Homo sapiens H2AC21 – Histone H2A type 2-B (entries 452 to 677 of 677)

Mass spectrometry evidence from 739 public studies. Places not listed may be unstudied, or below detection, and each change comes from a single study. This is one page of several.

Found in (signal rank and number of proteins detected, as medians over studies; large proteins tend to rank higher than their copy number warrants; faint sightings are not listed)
• monocyte-derived mature dendritic cells (Homo sapiens with Human alphaherpesvirus 2) [no. 2600 of 3900 (1 study)]
• HFFF-TERT fibroblasts (Homo sapiens with Vaccinia virus) [no. 3500 of 6900 (2 studies, 2400 to 4700)]
• fibroblasts (Homo sapiens with human cytomegalovirus) [no. 3500 of 6600 (1 study)]
• NCI-H929 cells [no. 4100 of 8500 (1 study)]
• GP2d cells [no. 3500 of 6200 (1 study)]
• kidney tubular epithelial cells [no. 4400 of 9200 (1 study)]
• SK-N-SH cells (Homo sapiens with Severe acute respiratory syndrome coronavirus 2) [no. 3200 of 4600 (1 study)]
• A673 cells [no. 3600 of 5900 (2 studies, 3400 to 3900)]
• Huh7 cells (Homo sapiens with SARS coronavirus) [no. 3800 of 6500 (1 study)]
• KBM-7 cells [no. 4200 of 7500 (1 study)]
• MCF7 and T47D cells [no. 4100 of 7400 (1 study)]
• U1 cells (Homo sapiens with Human immunodeficiency virus 1) [no. 4000 of 6400 (1 study)]
• iPSC-derived neural cells [no. 4600 of 8300 (1 study)]
• Ewing sarcoma xenograft tumors (Homo sapiens with Mus musculus) [no. 3800 of 5600 (1 study)]
• MRC-5 cells (Homo sapiens with Simian adenovirus Y25 with Severe acute respiratory syndrome coronavirus 2) [no. 4100 of 5900 (1 study)]
• cervical squamous cell carcinoma cells [no. 4300 of 6300 (1 study)]
• SNU-C5 cells (Homo sapiens with Escherichia coli) [no. 5400 of 9100 (1 study)]
• SNU-C5 cells [no. 5200 of 8000 (1 study)]
• cultured cancer cells [no. 5400 of 8300 (1 study)]

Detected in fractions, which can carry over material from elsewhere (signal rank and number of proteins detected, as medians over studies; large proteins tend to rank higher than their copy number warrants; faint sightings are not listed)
• SU-DHL-5 cells, chromatin [no. 6 of 3400 (1 study)]
• HL-60 cells, nucleus [no. 7 of 1900 (1 study)]
• NCCIT cells, membranes [no. 15 of 3400 (1 study)]
• AMO-1 cells, cell surface [no. 15 of 3400 (1 study)]
• iPSC-derived cardiac fibroblast matrix, decellularized extracellular matrix [no. 24 of 5700 (1 study)]
• U2OS cells, chromatin [no. 20 of 3600 (2 studies, 4 to 37)]
• MM.1S cells, cell surface [no. 20 of 2900 (1 study)]
• HCT116 cells, extracellular vesicles [no. 10 of 630 (1 study)]
• U2OS cells, nucleus [no. 26 of 3100 (1 study)]
• foreskin fibroblasts, nucleus [no. 36 of 4500 (1 study)]
• retina, extracellular vesicles [no. 25 of 1300 (1 study)]
• T cells, extracellular vesicles [no. 17 of 560 (1 study)]
• RL95-2 cells, extracellular vesicles [no. 29 of 1400 (1 study)]
• liver, RIPA-insoluble fraction [no. 34 of 1600 (1 study)]
• bronchial epithelial cells, mucus [no. 70 of 4000 (1 study)]
• H9 embryonic stem cells, acid extractome [no. 12 of 110 (1 study)]
• HEK293F cells, nucleus [no. 86 of 5100 (1 study)]
• kidney tubulointerstitium, extracellular matrix-enriched fraction [no. 51 of 1500 (1 study)]
• keratinocytes, culture medium [no. 47 of 1200 (1 study)]
• liver, RIPA-soluble fraction [no. 67 of 2200 (1 study)]
• HCT116 cells, nucleoli [no. 56 of 970 (1 study)]
• glomerulus, extracellular matrix-enriched fraction [no. 63 of 1100 (1 study)]
• nasal epithelial cells, mucus [no. 130 of 4000 (1 study)]
• SH-SY5Y cells, extracellular neuromelanin-like granules [no. 96 of 1900 (1 study)]
• U-87 MG cells, histones [no. 57 of 320 (1 study)]
• Jurkat cells, extracellular vesicles [no. 130 of 1600 (1 study)]
• glioblastoma cells, mitochondria-associated membranes [no. 280 of 7500 (1 study)]
• brain white matter, myelin [no. 280 of 4600 (1 study)]
• COLO 205 cells, extracellular vesicles [no. 200 of 2100 (1 study)]
• PLB-985 cells, extracellular vesicles [no. 190 of 1500 (1 study)]
• PLB-985 cells, extracellular vesicles (Homo sapiens with Aspergillus fumigatus) [no. 200 of 1500 (1 study)]
• coronary artery endothelial cells, nucleus [no. 190 of 1200 (1 study)]
• dermal fibroblasts, extracellular matrix [no. 220 of 1400 (1 study)]
• tumoroids, culture medium [no. 160 of 760 (1 study)]
• RPE1 cells, DNA-protein cross-links [no. 290 of 2200 (1 study)]
• MDA-MB-231 cells, nucleus [no. 460 of 4600 (1 study)]
• AGS cells, extracellular vesicles (Homo sapiens with Helicobacter pylori) [no. 280 of 1600 (1 study)]
• cerebral cortex, microvessels [no. 590 of 6100 (1 study)]
• mesenchymal stromal cells, extracellular vesicles [no. 350 of 2200 (1 study)]
• AGS cells, extracellular vesicles [no. 310 of 1400 (1 study)]
• LAPC-4 cells, extracellular vesicles [no. 640 of 5600 (1 study)]
• fetal cortex cerebroids, cellular CHAPS-soluble fraction [no. 450 of 2700 (1 study)]
• MDA-MB-231 cells, culture medium [no. 320 of 1400 (2 studies, 110 to 540)]
• RPE-1 cells, cell-derived extracellular matrix [no. 320 of 1200 (1 study)]
• fetal cortex cerebroids, soluble ECM fraction [no. 490 of 2800 (1 study)]
• kidney organoids, extracellular matrix [no. 570 of 3500 (1 study)]
• NCI-H358 tumoroids, extracellular matrix extract [no. 510 of 2500 (1 study)]
• Caco-2 cells, culture medium [no. 480 of 2200 (1 study)]
• HCT116 cells, nucleus [no. 670 of 3100 (2 studies, 410 to 940)]
• 3D bone model, culture medium [no. 630 of 2300 (1 study)]
• HEK293 cells, mitochondria [no. 760 of 2900 (1 study)]
• U2OS cells, microtubule-enriched residue [no. 750 of 2800 (1 study)]
• KG-1a cells, SMA-resistant membranes [no. 780 of 2700 (1 study)]
• angular gyrus, Sarkosyl-soluble fraction [no. 970 of 4000 (1 study)]

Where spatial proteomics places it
• chromatin [U2OS cells, A549 cells]
• nucleus [HEK293 cells, SGBS preadipocytes]

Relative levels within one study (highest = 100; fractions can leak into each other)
• MDA-MB-453 cells 100, HCC1599 cells 87, SUM185PE cells 76, HCC2157 cells 56, down to HCC1937 cells 37
• embryoid bodies 100, induced pluripotent stem cells 53, foreskin fibroblasts 25
• HT-29 cells 100, induced pluripotent stem cells 54, RKO cells 25
• ML-2 cells 100, U-937 cells 86, OCI-AML5 cells 79, OCI-AML3 cells 77, down to MV4-11 cells 42
• A375 cells 100, RPMI-7951 cells 96, SH-4 cells 72, G-361 cells 70, down to SK-MEL-1 cells 39
• COG-LL-319h cells 100, COG-LL-317 cells 89, HPB-ALL cells 82, RPMI-8402 cells 71, down to TANOUE cells 17
• TT cells 100, SU.86.86 cells 44, KYSE-270 cells 43, COR-L24 cells 11
• induced pluripotent stem cells 100, iPSC-derived endothelial cells 17, HUVEC 10
• Jurkat cells 100, HEK293T cells 52, SK-N-AS cells 43, CAL-33 cells 32
• HuH-1 cells 100, SNU-182 cells 54, Hep3B cells 45, HepG2 cells 40, down to Huh7 cells 18
• Jurkat cells 100, MCF7 cells 90, SK-MEL-147 cells 81, A431 cells 51, down to BLM cells 39
• HuH-1 cells 100, SNU-182 cells 53, Hep3B cells 44, HepG2 cells 40, down to PH5CM-LTb1 cells 9
• gastric tumor tissue immune cells 100, gastric tumor stroma 35, gastric tumor tissue 9
• MOLM-16 cells 100, NOMO-1 cells 66, K562 cells 26
• MCF10A cells 100, MDA-MB-231 cells 44, BT-549 cells 38

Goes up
• riboflavin-deficient vs 1 µM riboflavin medium, 144 h, in human A375 melanoma cells: 1.5× (n=5)
• term vs second trimester gestation, in extracellular vesicles isolated from human amniotic fluid: 10× (n=6)
• HIV-1 and SARS-CoV-2 co-infection vs mock, in primary human brain astrocytes cultured from healthy cortical tissue: 2.2× (n=3)
• 3D culture vs 2D culture, in human C3A hepatocellular carcinoma cells: 2.3× (n=3)
• 90 days of differentiation vs undifferentiated stem cells, in human neocortex-derived neuroepithelial stem cell cultures: 1.9× (n=3)
• embryoid bodies vs iPSCs, in embryoid bodies differentiated from human hi12 iPSCs vs human hi12 induced pluripotent stem cells: 1.9× (n=3)
• polychromatophilic stage vs late basophilic stage, in FACS-sorted erythroid cells from in vitro differentiation of human CD34+ hematopoietic stem and progenitor cells: 2.7× (n=4)
• V8 protease (24 h) vs vehicle control, in culture medium of human HaCaT keratinocytes: 2.4× (n=5)
• AAV5 triple transfection (72 h) vs mock transfection, in human FreeStyle 293-F (HEK293) suspension cells: 1.8× (n=3)
• chronic heat stress 39 °C for 1 day vs 37 °C, wild type, in human HEK293T cells: 1.5× (n=3)
• chronic heat stress 39 °C for 1 day vs 37 °C, Hsp90α knockout, in human HEK293T cells: 1.6× (n=3)
• TSPAN3 overexpression vs CD63 overexpression, in extracellular vesicles from human HEK-293T cells: 2.7× (n=3)
• NDUFB10 knockout vs wild type, in human HEK293T cells: 1.5× (n=3)
• MVA infection (18 h) vs mock-infected, in human HFFF-TERT telomerase-immortalised foreskin fibroblasts: 1.3× (n=2)
• sodium butyrate (0.5 mM, 5 days) vs undifferentiated, in human HL-60 clone 15 cells: 1.7× (n=4)
• sodium butyrate plus IL-5 (5 days) vs undifferentiated, in human HL-60 clone 15 cells: 1.7× (n=4)
• 15 h (M/early G1) vs 0 h after release from palbociclib arrest, in human hTERT-RPE-1 cells synchronised with palbociclib: 1.3× (n=2)
• iPSC 201B7 vs parental dermal fibroblasts, in human induced pluripotent stem cells 201B7 vs human dermal fibroblasts HDF1388 in culture: 15× (n=3)
• aneurysm tissue without thrombus vs control aorta, in infrarenal abdominal aorta tissue from human adults: 15× (n=5)
• day 5 vs day 3 of doxycycline-induced NGN3 differentiation, in human NGN3-inducible iPSC-derived neurons (NGN3m line) differentiated in culture: 1.9× (n=3)
• hypoxia (1% O2, 48 h) then 5-day normoxic recovery vs normoxia at day 25, in iPSC-derived kidney organoids at day 25 of differentiation: 1.9× (n=4)
• long-term estrogen-deprived (LTED) cells in their own estrogen-free medium vs parental cells in normal medium, in human MCF7 breast cancer cells: 2× (n=3)
• formalin-fixed paraffin-embedded vs fresh frozen preservation, in WHO grade I meningioma tumour tissue from patients: 4× (n=8)
• dexamethasone plus spironolactone 10 µM vs solvent control, in human MM1.S multiple myeloma cells: 1.6× (n=4)
• TBC1D20 knockout vs wild type, in human RPE1 cells: 1.9× (n=3)
• 10 µM TBBPA vs DMSO (8 days), in in vitro differentiated human SGBS adipocytes: 1.9× (n=4)
• synovial sarcoma vs undifferentiated pleomorphic sarcoma, in formalin-fixed paraffin-embedded soft tissue sarcoma tumours from patients: 1.9× (n=8)
• sham-irradiated cultures at 7 days vs 1 day, in 3D aggregates of human embryonic stem cell-derived cardiomyocytes (H9 line), 60 days old: 2.8× (n=5)
• 4 days vs 0 min of differentiation, in human pluripotent stem cells differentiating into cerebral organoids: 1.6× (n=4)
• 8 days vs 0 min of differentiation, in human pluripotent stem cells differentiating into cerebral organoids: 1.8× (n=4)
• MVA infection (12 h) vs mock-infected (12 h), in PMA-differentiated human THP-1 macrophages: 1.6× (n=2)
• MVA infection with cytosine arabinoside (12 h) vs mock-infected (12 h), in PMA-differentiated human THP-1 macrophages: 1.6× (n=2)
• H2O2 (60 min) vs untreated, in chromatin fraction of human U2OS cells: 2× (n=4)

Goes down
• PeS-9 (4 µM, 48 h) vs DMSO vehicle, in human 22Rv1 prostate cancer cells: 3.3× (n=3)
• 22Rv1 prostate cancer cells vs benign RWPE-1 cells, both in MEM, in human 22Rv1 prostate cancer cells vs human RWPE-1 benign prostate epithelial cells: 2.3× (n=3)
• bleomycin (60 ug/mL, 72 h) vs DMSO control, in human A549 lung adenocarcinoma cells: 2.2× (n=5)
• osteogenic induction for 14 days vs growth medium (day 0), mock control cells, in human ASC/TERT1 adipose-derived mesenchymal stem cells carrying an empty vector: 2.8× (n=3)
• EBV infection (2 days) vs uninfected, in primary B cells isolated from human peripheral blood and cultured: 2× (n=3)
• EBV infection (4 days) vs uninfected, in primary B cells isolated from human peripheral blood and cultured: 3.6× (n=3)
• EBV infection (7 days) vs uninfected, in primary B cells isolated from human peripheral blood and cultured: 3.8× (n=3)
• EBV infection (14 days) vs uninfected, in primary B cells isolated from human peripheral blood and cultured: 4.1× (n=3)
• EBV infection (28 days) vs uninfected, in primary B cells isolated from human peripheral blood and cultured: 4× (n=3)
• BT-549 triple-negative breast cancer cells vs non-tumorigenic MCF-10A cells, in human BT-549 breast cancer cells vs human MCF-10A breast epithelial cells: 2.3× (n=9)
• ancestral SARS-CoV-2 (7 days) vs UV-inactivated ancestral virus, in human Calu-3 lung adenocarcinoma cells: 1.4× (n=3)
• alpha variant SARS-CoV-2 (7 days) vs not infected, in human Calu-3 lung adenocarcinoma cells: 2.2× (n=3)
• high-grade (degraded) vs low-grade (intact) cartilage from the same patients, in chondrocytes freshly isolated from knee cartilage of people with osteoarthritis: 1.7× (n=68)
• 14 days of differentiation (PBS) vs undifferentiated, in human neural stem cells differentiated in culture for 14 days vs human neural stem cells in culture: 4.1× (n=3)
• toxic epidermal necrolysis vs healthy skin, in pan-cytokeratin-positive keratinocytes laser-microdissected from FFPE skin biopsies of people: 1.7× (n=5)
• doxycycline-induced EWSR1-FLI1 knockdown vs untreated, in human EW-1 Ewing sarcoma cells with doxycycline-inducible EWSR1-FLI1 shRNA: 1.6× (n=3)
• USP18 knockout vs wild type, both treated with IFN, in human HAP1 cells: 2.1× (n=3)
• IFNα2a vs untreated, in USP18 knockout, in human HAP1 cells: 2.2× (n=3)
• gefitinib-resistant HCC827/GR vs parental HCC827, in human HCC827 lung adenocarcinoma cells: 1.7× (n=3)
• BRG1 knockout after 8 months vs early time point, in human HCT116 colorectal cancer cells: 2.3× (n=2)
• MLN4924 vs DMSO in complete medium, in human HEK293T cells: 1.5× (n=4)
• 14 days on 3D PDMS scaffolds vs day 0, in CD34-positive hematopoietic stem cells from mobilized peripheral blood of healthy donors, expanded in vitro: 1.6× (n=4)
• 25 µM mitragynine (24 h) vs DMSO vehicle, in human HT-29 colorectal adenocarcinoma cells: 2× (n=5)
• serum starvation (0.01% FBS, 1 day) vs complete medium, in proliferative early-passage human IMR90 lung fibroblasts: 1.8× (n=3)
• replicative senescent vs proliferative cells, in human IMR90 lung fibroblasts: 1.9× (n=4)
• replicative senescence vs proliferative cells, in human IMR90 lung fibroblasts: 1.9× (n=4)
• replicative senescence vs proliferative, in human IMR90 lung fibroblasts: 1.6× (n=4)
• replicative senescence vs proliferative, both treated with 8 uM Bortezomib for 4 h, in human IMR90 lung fibroblasts: 1.6× (n=4)
• Ngn2-induced neurons (18 days) vs hiPSCs, in human hiPSC-derived Ngn2-induced neurons vs human hiPSCs: 11× (n=2)
• lesional vs non-lesional skin of psoriasis patients, in laser-microdissected inner epidermis (excluding stratum corneum) of human skin biopsies: 1.6× (n=8)
• day 60 vs day 5 of maturation, wild type, in human iPSC-derived cardiomyocytes: 3.9× (n=3)
• iPSC-derived endothelial cells (day 21) vs undifferentiated iPSCs, in human iPSC-derived endothelial cells vs human induced pluripotent stem cells: 5.7× (n=3)
• TGF-β1 (96 h) vs untreated, in culture medium of human kidney PDGFRβ+ mesenchymal cells: 1.5× (n=3)
• LNCaP prostate cancer cells vs benign RWPE-1 cells, both in MEM, in human LNCaP prostate cancer cells vs human RWPE-1 benign prostate epithelial cells: 2.4× (n=3)
• 10 nM R1881 vs ethanol vehicle, in human LNCaP cells grown in charcoal-stripped serum medium: 1.6× (n=3)
• TGF-β1 (10 days) vs untreated, in human MCF10A cells: 1.4× (n=2)
• fixed for 24 h (0.3) vs fresh, in single human MDA cells: 1.8× (n=19)
• fixed for 24 h (1) vs fresh, in single human MDA cells: 2× (n=19)
• palbociclib (7 days) vs DMSO, in serum-containing medium, in human MDA-MB-231 breast cancer cells: 2.6× (n=2)
• palbociclib (7 days) vs DMSO, serum-free medium for the last 24 h, in human MDA-MB-231 breast cancer cells: 2.8× (n=3)
• MDA-MB-231 triple-negative breast cancer cells vs non-tumorigenic MCF-10A cells, in human MDA-MB-231 breast cancer cells vs human MCF-10A breast epithelial cells: 2.2× (n=9)
• IGF1 supplementation vs none, day 3 of differentiation, in primary human myotubes differentiated in culture from skeletal muscle myoblasts in serum-free medium: 1.8× (n=4)
• IGF1 supplementation vs none, day 5 of differentiation, in primary human myotubes differentiated in culture from skeletal muscle myoblasts in serum-free medium: 1.9× (n=4)
• IGF1 supplementation vs none, day 7 of differentiation, in primary human myotubes differentiated in culture from skeletal muscle myoblasts in serum-free medium: 1.7× (n=4)
• IGF1 supplementation vs none, day 8 of differentiation, in primary human myotubes differentiated in culture from skeletal muscle myoblasts in serum-free medium: 2.2× (n=4); this study has 2 more such comparisons
• KANSL2 overexpression vs empty-vector control, in human NCI-H929 multiple myeloma cells: 2× (n=4)
• HPV8 E7 expression vs empty vector, in human N/TERT keratinocytes grown on fibronectin-coated dishes for 96 h: 2.3× (n=6)
• 5 uM brequinar (24 h) vs DMSO, in human PaTu-8902 pancreatic cancer cells: 1.5× (n=3)
• PC3 prostate cancer cells vs benign RWPE-1 cells, both in MEM, in human PC3 prostate cancer cells vs human RWPE-1 benign prostate epithelial cells: 2× (n=3)
• ZNF217 knockout vs wild type, in human RC-K8 lymphoma cell clones: 1.6× (n=4)
• 48 h after enzymatic dissociation vs undissociated monolayer, in human induced pluripotent stem cell-derived retinal pigment epithelium monolayers: 1.3× (n=3)
• rosiglitazone vs DMSO (4 days), in in vitro differentiated human SGBS adipocytes: 1.9× (n=4)
• 10 µM TBBPS vs DMSO (4 days), in in vitro differentiated human SGBS adipocytes: quantified only in DMSO 4 days (n=4)
• 10 µM TCBPS vs DMSO (4 days), in in vitro differentiated human SGBS adipocytes: quantified only in DMSO 4 days (n=4)
• 10 µM TCBPS vs DMSO (8 days), in in vitro differentiated human SGBS adipocytes: 1.6× (n=4)
• retinoic acid then retinoic acid plus TPA in 3% FBS for 6 days vs undifferentiated, in human SH-SY5Y neuroblastoma cells: 1.7× (n=3)
• 2 days after wounding vs 1 day after wounding, in full-thickness skin biopsies from leg wounds of healthy older adults: 6.2× (n=14)
• 7 days after wounding vs 1 day after wounding, in full-thickness skin biopsies from leg wounds of healthy older adults: 3.3× (n=14)
• 500 nM decitabine vs untreated, in human SKOV3-IP1 ovarian cancer cells: 4.7× (n=3)
• temozolomide for 6 days vs untreated, in human U251 glioblastoma cells under continuous temozolomide treatment: 1.7× (n=5)
• olaparib vs DMSO, both ARH3 knockout with 90 min H2O2, in chromatin fraction of human U2OS ARH3 knockout cells: 4.4× (n=4)
• aging vs control, in human WI-38 fibroblast cells: 5.7×

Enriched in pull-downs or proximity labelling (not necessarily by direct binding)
• extracellular vesicles vs conditioned medium, in extracellular vesicles from primary human adipose-derived stem/stromal cells cultured in serum-free medium vs conditioned medium of primary human adipose-derived stem/stromal cells cultured in serum-free medium: quantified only in ASC vesicles (n=3)
• nanoparticle set A enrichment vs no nanoparticles, in human cerebrospinal fluid peptides in the flow-through of mixed-mode anion exchange glycopeptide enrichment: 24× (n=2)
• nanoparticle set B enrichment vs no nanoparticles, in human cerebrospinal fluid peptides in the flow-through of mixed-mode anion exchange glycopeptide enrichment: 9.1× (n=2)
• TCL1A antibody pull-down vs IgG isotype control, in immunoprecipitates from human chronic lymphocytic leukemia cells vs immunoprecipitates from human B-cell lysates: quantified only in CLL TCL1A IP (n=3)
• mutant GFP-ELOF1 pull-down vs GFP alone, after UV, in GFP pull-downs from chromatin-enriched fractions of human cells: quantified only in ELOF1 mutant UV (n=4)
• guanidine-extracted ECM-enriched fraction vs tissue lysis buffer soluble fraction, in engineered vascular tissues (fibrin-based 3D hydrogels) from primary human aortic smooth muscle cells, deglycosylated: quantified only in GuHCl ECM (n=7)
• PES1-GFP pull-down vs untagged control, in anti-GFP pull-downs from human HCT116 cells: 6.4× (n=5)
• MAGOH-Δ37 pull-down vs anti-FLAG control, in anti-FLAG pull-downs from human HEK-293 cells: quantified only in MAGOH-Δ37 (n=3)
• nucleosome pull-down vs empty beads, in streptavidin-bead pull-downs from human HEK293T cell lysate: 15× (n=3)
• chromatosome (unmodified H1.2) pull-down vs empty beads, in streptavidin-bead pull-downs from human HEK293T cell lysate: 11× (n=3)
• VPS72 antibody IP vs GFP antibody IP, in native mononucleosome chromatin immunoprecipitates from human HEK293T cells: 9.7× (n=2)
• Flag-YTHDC1 pull-down vs empty vector pull-down, in anti-FLAG pull-downs from human HEK293T cells: 6.3× (n=3)
• His6-Max pull-down vs His6-GFP control pull-down, in His6-tagged bait pull-downs on m-IMAC columns from human MCF-7 cell lysate: 3.5× (n=3, technical repeats)
• EVI1 IP vs IgG IP, in 4x PLDLS cells, in anti-EVI1 immunoprecipitates from nuclear lysates of human MUTZ3 cells vs IgG control immunoprecipitates from nuclear lysates of human MUTZ3 cells: quantified only in EVI1 IP PLDLS (n=3)
• histone H3.3 wild-type pull-down vs control pull-down, in anti-tag immunoprecipitates from human neural stem cells: quantified only in H3.3 WT (n=3)
• poly(I:C) vs poly(C), in nucleic acid affinity pull-downs from lysates of human THP-1 cells: 14× (n=4)
• GFP-ALC1 pull-down vs GFP alone, in anti-GFP pull-downs from human U2OS (FRT) ALC1-knockout cells expressing GFP-tagged proteins: 2.9× (n=4)
• PARP1-GFP pull-down vs GFP alone, unirradiated, in anti-GFP pull-downs from human U2OS (FRT) cells expressing GFP-tagged proteins: 8.8× (n=4)
• GFP-PARP2 pull-down vs GFP alone, both UV-C irradiated, in anti-GFP pull-downs from human U2OS (FRT) cells expressing GFP-tagged proteins: 12× (n=4)

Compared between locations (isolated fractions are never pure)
• immune-enriched vs tumor-enriched cellular neighborhood, in archival FFPE triple-negative breast cancer tissue, laser-microdissected cellular neighborhoods: 2.4× higher (n=4)
• nucleus vs cytosol, resting cells, in Homo sapiens CD4+ T cells: 15× higher (n=3)
• nucleus vs cytoplasm in mock-infected cells, in Homo sapiens cultured cells: 130× higher (n=4)
• nuclear vs cytoplasmic fraction, mock-infected, in Homo sapiens foreskin fibroblasts: 490× higher (n=3)
• tumor cell regions vs cancer-associated fibroblast regions, in Homo sapiens: 3.8× lower (n=3)
• nuclear fraction vs cytoplasmic fraction, in Homo sapiens HEK293F cells: quantified only in nucleus input (n=4)
• HT-29 cells vs iPSCs, in Homo sapiens: 1.8× higher (n=3)
• HUVECs vs iPSCs, in Homo sapiens: 7.3× lower (n=3)
• 100,000 g pellet vs 10,000 g pellet, in extracellular vesicles from conditioned medium of human Jurkat cells: 12× higher (n=3)
• CD44-negative GLAST-negative oligodendrocyte-like cells vs CD44-positive GLAST-positive astrocyte-like cells, in sorted cells of the IDH1-mutant astrocytoma-derived line LGG275 after growth factor withdrawal: 2.2× higher (n=3)
• extracellular vesicle fraction vs soluble factor fraction, in serum-free conditioned medium of human MRC5 lung fibroblasts: 7× higher (n=5)
• nucleus vs whole cell input, in human neural stem cells: 3.5× higher (n=4)
• nucleus vs cytosol, in human neural stem cells: 3.2× higher (n=4)
• hSYN1::dTomato+ neurons vs SOX2::EGFP+ progenitors at day 40, in Homo sapiens: 2.3× higher (n=3)
• PC3 vs 22RV1 cells, both vehicle controls in full medium, in Homo sapiens: 3.3× lower (n=2)
• RKO cells vs iPSCs, in Homo sapiens: 2.2× lower (n=3)
• SCC-25 cells vs HSC-6 cells, in Homo sapiens: 1.7× lower (n=3)
• skull vs pelvis, in Homo sapiens: 2× lower (n=15)

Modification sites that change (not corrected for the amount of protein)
• K125 acetylation (Q8IUE6): HDAC3 knockout with catalytically inactive HDAC3 vs wild type, in human HAP1 cells: 1.5× lower (n=3)
• S123 phosphorylation (Q8IUE6): 1 day vs 0 min of differentiation, in human pluripotent stem cells differentiating into cerebral organoids: 1.7× lower (n=4)
• S123 phosphorylation (Q8IUE6): 4 days vs 0 min of differentiation, in human pluripotent stem cells differentiating into cerebral organoids: 3.7× lower (n=4)
• S123 phosphorylation (Q8IUE6): 8 days vs 0 min of differentiation, in human pluripotent stem cells differentiating into cerebral organoids: 3.7× lower (n=4)